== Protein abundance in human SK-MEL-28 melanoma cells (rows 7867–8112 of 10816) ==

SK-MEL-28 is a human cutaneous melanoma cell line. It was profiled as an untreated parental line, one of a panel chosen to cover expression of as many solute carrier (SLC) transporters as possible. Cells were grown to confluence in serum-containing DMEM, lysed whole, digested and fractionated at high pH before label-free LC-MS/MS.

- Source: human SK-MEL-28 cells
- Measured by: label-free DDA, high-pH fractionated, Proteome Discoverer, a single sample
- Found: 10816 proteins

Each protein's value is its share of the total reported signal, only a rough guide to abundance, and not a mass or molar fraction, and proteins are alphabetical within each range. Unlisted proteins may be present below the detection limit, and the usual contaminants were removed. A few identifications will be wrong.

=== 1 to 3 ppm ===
- ABHD17A, Alpha/beta hydrolase domain-containing protein 17A
- ABHD4, (Lyso)-N-acylphosphatidylethanolamine lipase
- ABTB1, Ankyrin repeat and BTB/POZ domain-containing protein 1
- ACOT2, Acyl-coenzyme A thioesterase 2, mitochondrial
- AEBP2, Zinc finger protein AEBP2
- AFAP1, Actin filament-associated protein 1
- AKR1B10, Aldo-keto reductase family 1 member B10
- AKR7A3, Aldo-keto reductase family 7 member A3
- ALKBH1, Nucleic acid dioxygenase ALKBH1
- ANAPC11, Anaphase-promoting complex subunit 11
- ANKRD10, Ankyrin repeat domain-containing protein 10
- ANO1, Anoctamin-1
- ANTXR2, Anthrax toxin receptor 2
- AP5M1, AP-5 complex subunit mu-1
- APPBP2, Amyloid protein-binding protein 2
- ARHGAP26, Rho GTPase-activating protein 26
- ARHGAP4, Rho GTPase-activating protein 4
- ARHGAP42, Rho GTPase-activating protein 42
- ASTE1, Single-strand DNA endonuclease ASTE1
- ATP1A3, Sodium/potassium-transporting ATPase subunit alpha-3
- ATP6V1E2, V-type proton ATPase subunit E 2
- AUTS2, Autism susceptibility gene 2 protein
- B4GALNT1, Beta-1,4 N-acetylgalactosaminyltransferase 1
- BBS2, BBSome complex member BBS2
- BCL2A1, Bcl-2-related protein A1
- BNC2, Zinc finger protein basonuclin-2
- BNIP3, BCL2/adenovirus E1B 19 kDa protein-interacting protein 3
- BORCS8, BLOC-1-related complex subunit 8
- BSCL2, Seipin
- C11orf96, Uncharacterized protein C11orf96
- C4BPA, C4b-binding protein alpha chain
- C4orf33, UPF0462 protein C4orf33
- C9orf40, Uncharacterized protein C9orf40
- CA13, Carbonic anhydrase 13
- CAMKK1, Calcium/calmodulin-dependent protein kinase kinase 1
- CC2D2A, Coiled-coil and C2 domain-containing protein 2A
- CCDC85B, Coiled-coil domain-containing protein 85B
- CCN1, CCN family member 1
- CDK11A, Cyclin-dependent kinase 11A
- CDKN2D, Cyclin-dependent kinase 4 inhibitor D
- CENPK, Centromere protein K
- CEP68, Centrosomal protein of 68 kDa
- CGAS, Cyclic GMP-AMP synthase
- CGREF1, Cell growth regulator with EF hand domain protein 1
- CHCHD5, Coiled-coil-helix-coiled-coil-helix domain-containing protein 5
- CHCHD7, Coiled-coil-helix-coiled-coil-helix domain-containing protein 7
- CHST12, Carbohydrate sulfotransferase 12
- CNEP1R1, Nuclear envelope phosphatase-regulatory subunit 1
- COX16, Cytochrome c oxidase assembly protein COX16 homolog, mitochondrial
- CSAD, Cysteine sulfinic acid decarboxylase
- CT83, Kita-kyushu lung cancer antigen 1
- CTNNBIP1, Beta-catenin-interacting protein 1
- CTSF, Cathepsin F
- CTSS, Cathepsin S
- CYP4F12, Cytochrome P450 4F12
- DHRS13, Dehydrogenase/reductase SDR family member 13
- DIPK1A, Divergent protein kinase domain 1A
- DLC1, Rho GTPase-activating protein 7
- DNAAF2, Protein kintoun
- DNAJC12, DnaJ homolog subfamily C member 12
- DNLZ, DNL-type zinc finger protein
- DOLK, Dolichol kinase
- DPYD, Dihydropyrimidine dehydrogenase [NADP(+)]
- DUSP10, Dual specificity protein phosphatase 10
- DUSP14, Dual specificity protein phosphatase 14
- EDEM2, ER degradation-enhancing alpha-mannosidase-like protein 2
- EIF2AK1, Eukaryotic translation initiation factor 2-alpha kinase 1
- ENPP4, Bis(5'-adenosyl)-triphosphatase ENPP4
- EVA1B, Protein eva-1 homolog B
- FAM110C, Protein FAM110C
- FAM53B, Protein FAM53B
- FAM78A, Protein FAM78A
- FANCB, Fanconi anemia group B protein
- FCHSD2, F-BAR and double SH3 domains protein 2
- FEM1C, Protein fem-1 homolog C
- FERMT1, Fermitin family homolog 1
- FHL3, Four and a half LIM domains protein 3
- FKBPL, FK506-binding protein-like
- FLRT3, Leucine-rich repeat transmembrane protein FLRT3
- FOSL2, Fos-related antigen 2
- FOXJ2, Forkhead box protein J2
- FRMD4B, FERM domain-containing protein 4B
- FRMPD4, FERM and PDZ domain-containing protein 4
- FZD7, Frizzled-7
- GALNT11, Polypeptide N-acetylgalactosaminyltransferase 11
- GALNT6, Polypeptide N-acetylgalactosaminyltransferase 6
- GNG11, Guanine nucleotide-binding protein G(I)/G(S)/G(O) subunit gamma-11
- GON7, EKC/KEOPS complex subunit GON7
- GPBP1, Vasculin
- GPR137B, Integral membrane protein GPR137B
- GRTP1, Growth hormone-regulated TBC protein 1
- GSPT2, Eukaryotic peptide chain release factor GTP-binding subunit ERF3B
- H1-2, Histone H1.2
- HAAO, 3-hydroxyanthranilate 3,4-dioxygenase
- HIVEP2, Transcription factor HIVEP2
- HOXA5, Homeobox protein Hox-A5
- HOXC4, Homeobox protein Hox-C4
- HPSE, Heparanase
- HSP90AB3P, Putative heat shock protein HSP 90-beta-3
- ICA1, Islet cell autoantigen 1
- IFRD2, Interferon-related developmental regulator 2
- INIP, SOSS complex subunit C
- INPP5A, Inositol polyphosphate-5-phosphatase A
- INVS, Inversin
- IRF2, Interferon regulatory factor 2
- JMJD4, 2-oxoglutarate and iron-dependent oxygenase JMJD4
- KBTBD11, Kelch repeat and BTB domain-containing protein 11
- KBTBD4, Kelch repeat and BTB domain-containing protein 4
- KCTD1, BTB/POZ domain-containing protein KCTD1
- KIAA0753, Protein moonraker
- KLHDC10, Kelch domain-containing protein 10
- KLHL15, Kelch-like protein 15
- KRT20, Keratin, type I cytoskeletal 20
- LARP6, La-related protein 6
- LIPE, Hormone-sensitive lipase
- LOX, Protein-lysine 6-oxidase
- LOXL2, Lysyl oxidase homolog 2
- LPIN3, Phosphatidate phosphatase LPIN3
- LYSMD3, LysM and putative peptidoglycan-binding domain-containing protein 3
- MAGEA6, Melanoma-associated antigen 6
- MAPKAP1, Target of rapamycin complex 2 subunit MAPKAP1
- MAPKAPK5, MAP kinase-activated protein kinase 5
- MBD6, Methyl-CpG-binding domain protein 6
- MCEE, Methylmalonyl-CoA epimerase, mitochondrial
- MED10, Mediator of RNA polymerase II transcription subunit 10
- MSI1, RNA-binding protein Musashi homolog 1
- MT-ND5, NADH-ubiquinone oxidoreductase chain 5
- MTERF2, Transcription termination factor 2, mitochondrial
- MTMR10, Myotubularin-related protein 10
- MTMR4, Phosphatidylinositol-3,5-bisphosphate 3-phosphatase MTMR4
- MTRF1, Peptide chain release factor 1, mitochondrial
- MYC, Myc proto-oncogene protein
- MYRIP, Rab effector MyRIP
- N4BP3, NEDD4-binding protein 3
- NAT8L, N-acetylaspartate synthetase
- NCALD, Neurocalcin-delta
- NDFIP1, NEDD4 family-interacting protein 1
- NECTIN1, Nectin-1
- NEIL3, Endonuclease 8-like 3
- NMRAL1, NmrA-like family domain-containing protein 1
- NOTCH1, Neurogenic locus notch homolog protein 1
- NPRL2, GATOR1 complex protein NPRL2
- NR2F2, COUP transcription factor 2
- NR4A1, Nuclear receptor subfamily 4immunitygroup A member 1
- NXT1, NTF2-related export protein 1
- ODF2, Outer dense fiber protein 2
- OIP5, Protein Mis18-beta
- OTUD3, OTU domain-containing protein 3
- PCMTD1, Protein-L-isoaspartate O-methyltransferase domain-containing protein 1
- PCSK9, Proprotein convertase subtilisin/kexin type 9
- PDCD7, Programmed cell death protein 7
- PHF20, PHD finger protein 20
- PHTF1, Protein PHTF1
- PIAS3, E3 SUMO-protein ligase PIAS3
- PIGB, GPI alpha-1,2-mannosyltransferase 3
- PIGQ, Phosphatidylinositol N-acetylglucosaminyltransferase subunit Q
- PLCE1, 1-phosphatidylinositol 4,5-bisphosphate phosphodiesterase epsilon-1
- PLEKHH3, Pleckstrin homology domain-containing family H member 3
- PLK2, Serine/threonine-protein kinase PLK2
- PLSCR4, Phospholipid scramblase 4
- PLXND1, Plexin-D1
- POM121, Nuclear envelope pore membrane protein POM 121
- PPP1R12B, Protein phosphatase 1 regulatory subunit 12B
- PPRC1, Peroxisome proliferator-activated receptor gamma coactivator-related protein 1
- PRMT2, Protein arginine N-methyltransferase 2
- PRR14, Proline-rich protein 14
- PRR15L, Proline-rich protein 15-like protein
- PTPN18, Tyrosine-protein phosphatase non-receptor type 18
- PTS, 6-pyruvoyl tetrahydrobiopterin synthase
- PYGO2, Pygopus homolog 2
- RAB25, Ras-related protein Rab-25
- RAB30, Ras-related protein Rab-30
- RANGRF, Ran guanine nucleotide release factor
- RAP1GAP2, Rap1 GTPase-activating protein 2
- RBM41, RNA-binding protein 41
- RBM4B, RNA-binding protein 4B
- REEP1, Receptor expression-enhancing protein 1
- RGS7, Regulator of G-protein signaling 7
- RMI1, RecQ-mediated genome instability protein 1
- RNASE4, Ribonuclease 4
- RNF128, E3 ubiquitin-protein ligase RNF128
- RNF19B, E3 ubiquitin-protein ligase RNF19B
- RNF216, E3 ubiquitin-protein ligase RNF216
- RNF4, E3 ubiquitin-protein ligase RNF4
- ROR1, Inactive tyrosine-protein kinase transmembrane receptor ROR1
- ROR2, Tyrosine-protein kinase transmembrane receptor ROR2
- RPGRIP1L, Protein fantom
- RTN2, Reticulon-2
- RWDD2B, RWD domain-containing protein 2B
- SC5D, Lathosterol oxidase
- SCD5, Stearoyl-CoA desaturase 5
- SEPTIN3, Neuronal-specific septin-3
- SERPINA6, Corticosteroid-binding globulin
- SETD6, N-lysine methyltransferase SETD6
- SH3TC1, SH3 domain and tetratricopeptide repeat-containing protein 1
- SLC16A7, Monocarboxylate transporter 2
- SLC25A16, Solute carrier family 25 member 16
- SLC26A6, Solute carrier family 26 member 6
- SLC2A3, Solute carrier family 2, facilitated glucose transporter member 3
- SLC43A3, Equilibrative nucleobase transporter 1
- SMARCD3, SWI/SNF-related matrix-associated actin-dependent regulator of chromatin subfamily D member 3
- SMIM8, Small integral membrane protein 8
- SNAPC3, snRNA-activating protein complex subunit 3
- SOWAHB, Ankyrin repeat domain-containing protein SOWAHB
- SPATA2, Spermatogenesis-associated protein 2
- SREK1IP1, Protein SREK1IP1
- SS18L1, Calcium-responsive transactivator
- STING1, Stimulator of interferon genes protein
- STK16, Serine/threonine-protein kinase 16
- STK32C, Serine/threonine-protein kinase 32C
- SYT11, Synaptotagmin-11
- TMCC3, Transmembrane and coiled-coil domain protein 3
- TMCO3, Transmembrane and coiled-coil domain-containing protein 3
- TMCO4, Transmembrane and coiled-coil domain-containing protein 4
- TMCO6, Transmembrane and coiled-coil domain-containing protein 6
- TMEM106C, Transmembrane protein 106C
- TMEM132A, Transmembrane protein 132A
- TMEM135, Transmembrane protein 135
- TMEM259, Membralin
- TMEM39A, Transmembrane protein 39A
- TMPPE, Transmembrane protein with metallophosphoesterase domain
- TRIM71, E3 ubiquitin-protein ligase TRIM71
- TTC31, Tetratricopeptide repeat protein 31
- TTC7A, Tetratricopeptide repeat protein 7A
- TUBA8, Tubulin alpha-8 chain
- UBL3, Ubiquitin-like protein 3
- USP38, Ubiquitin carboxyl-terminal hydrolase 38
- UVSSA, UV-stimulated scaffold protein A
- VAMP4, Vesicle-associated membrane protein 4
- VCAN, Versican core protein
- VEPH1, Ventricular zone-expressed PH domain-containing protein homolog 1
- WWC1, Protein KIBRA
- YBX2, Y-box-binding protein 2
- YDJC, Carbohydrate deacetylase
- ZBED4, Zinc finger BED domain-containing protein 4
- ZER1, Protein zer-1 homolog
- ZNF146, Zinc finger protein OZF
- ZNF407, Zinc finger protein 407
- ZNF446, Zinc finger protein 446
- ZNF608, Zinc finger protein 608
- ZNF616, Zinc finger protein 616
- ZNF654, Zinc finger protein 654
- ZNF669, Zinc finger protein 669
- ZNF678, Zinc finger protein 678
- ZNF76, Zinc finger protein 76
- ZRSR2, U2 small nuclear ribonucleoprotein auxiliary factor 35 kDa subunit-related protein 2